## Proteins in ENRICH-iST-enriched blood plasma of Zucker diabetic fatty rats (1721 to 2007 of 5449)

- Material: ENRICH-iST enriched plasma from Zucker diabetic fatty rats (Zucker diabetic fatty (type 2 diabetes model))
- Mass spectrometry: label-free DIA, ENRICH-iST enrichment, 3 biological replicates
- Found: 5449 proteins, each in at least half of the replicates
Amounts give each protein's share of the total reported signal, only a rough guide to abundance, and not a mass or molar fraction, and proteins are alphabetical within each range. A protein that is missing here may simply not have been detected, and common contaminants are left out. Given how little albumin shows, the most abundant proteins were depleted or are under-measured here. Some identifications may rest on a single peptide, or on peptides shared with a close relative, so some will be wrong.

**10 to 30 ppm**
- A2m
- Abca7
- Abcd3
- Abce1
- Abcg3
- Abhd11
- Acly
- Actn4
- Adamts1
- Adcy6
- Adh1
- Adipoq
- Agfg1
- Agpat5
- Aldh3a2
- Alg2
- Ang2
- Ano10
- Aox3
- Ap2a1
- Ap2b1
- Ap3m2
- Apbb1ip
- Apool
- Arhgap10
- Arhgap17
- Arhgap25
- Aspn
- Aspscr1
- Atl2
- Atp2c1
- Atp5mk
- Atp6ap2
- Aup1
- Birc6
- Bmp3
- C1qa
- C1qb
- C2cd2
- Cad
- Carhsp1
- Casp1
- Casp6
- Ccdc47
- Cd151
- Cd59
- Cdc37
- Ceacam1
- Chmp7
- Cilp
- Clk2
- Coa3
- Commd9
- Copz1
- Coro7
- Cox7a2l
- Csf1r
- Cstb
- Ctss
- Cyfip1
- Cyth3
- Dad1
- Dclk2
- Dctn1
- Dcxr
- Decr1
- Dennd2c
- Dhfr
- Dnajb4
- Dnajc13
- Dnpep
- Dpep2
- Dpm1
- Dpp3
- Dpysl2
- Drg2
- Dync1li1
- Dynll2
- Efemp2
- Elob
- Emc2
- Emc4
- Enpep
- Enpp1
- ENSRNOG00000065670
- ENSRNOG00000066004
- ENSRNOG00000067894
- ENSRNOG00000069071
- ENSRNOG00000069443
- ENSRNOG00000069491
- ENSRNOG00000069655
- ENSRNOG00000070109
- ENSRNOG00000070329
- ENSRNOG00000070415
- ENSRNOG00000070721
- ENSRNOG00000071091
- Eps15l1
- Exoc1
- Ezr
- F8
- Fadd
- Faf2
- Fam20c
- Farsa
- Fkbp4
- Fn3krp
- Fxr2
- Gclm
- Gk
- Glod4
- Gnas
- Golph3l
- Gosr2
- Grk2
- Gspt1
- Gulp1
- H4c2
- Hdlbp
- Hectd3
- Hexb
- Hint2
- Hint3
- Hs1bp3
- Hsph1
- Iars2
- Idh3B
- Idh3g
- Impact
- Inpp5a
- Inpp5f
- Irak1
- Itpr2
- Itsn2
- Klc4
- Ksr1
- Kti12
- Larp1
- Larp4b
- Lars1
- Lect2
- Lfng
- Lin7c
- LOC100911413
- LOC108348617
- Lrp1
- Lrrc8d
- Lsm2
- Lsm3
- Lsm4
- Lsm6
- Lyst
- Maged2
- Man2a1
- Manba
- Map2k2
- Map4
- Mars1
- Mat2a
- Me2
- Mfap4
- Mgll
- Mia3
- Mpp7
- Mtx2
- Mycbp2
- Mylk3/Mylk2
- Naa15
- Nampt
- Nap1l4
- Nckap1
- Ndufb1
- Ndufb6
- Ndufs4
- Nfu1
- Nipal3
- Notum
- Npepl1
- Nubp2
- Oit3
- Osbpl1a
- Otc
- Otulin
- P2rx1
- Palld
- Pcnp
- Pdcd4
- Pdxdc1
- Pea15
- Pear1
- Pex14
- Pfdn5
- Pfdn6
- Pin4
- Pip4k2b
- Pir
- Pitrm1
- Plekhf1
- Plekhf2
- Plod3
- Pmpca
- Pnp
- Pnpla6
- Ppie
- Ppm1b
- Ppp1cb
- Ppp1r13b
- Praf2
- Prom1
- Prrc2a
- Psma6
- Psmd13
- Ptp4a2
- Ptpn7
- Pyroxd2
- Q6P6G2, Bombesin receptor-activated protein C6orf89 homolog
- R3hdm2
- Rab31
- Rabac1
- Rack1
- Rap2a
- Rdx
- Rer1
- Retreg1
- RGD1304884
- Rgs14
- Rhof
- Rmdn3
- Rnf11
- Rock1
- Rpl11
- Rpl13
- Rpl26
- Rpl27a
- Rps19
- Rps8
- Rps9
- Ruvbl1
- Sav1
- Scyl1
- Sdhb
- Sec61a1
- Selenom
- Sf3b4
- Slc25a1
- Slc25a12
- Slc25a22
- Slc35d3
- Slc40a1
- Smad2
- Snx1
- Sptb
- Srd5a3
- Srp54
- Srpra
- St3gal1
- Stambp
- Stxbp3
- Suclg1
- Sypl1
- Taldo1
- Tfrc
- Tm7sf3
- Tmem163
- Tmem205
- Tmem263
- Tmtc3
- Tor3a
- Tprg1l
- Trappc4
- Trnt1
- Tspan14
- Txn2
- Ube2q1
- Ubqln1
- Ubtd1
- Ubxn1
- Uggt1
- Unc45a
- Vav3
- Vps13c
- Vps28
- Vti1b
- Washc2
- Xpnpep2
- Yipf1
- Ythdf1
- Zg16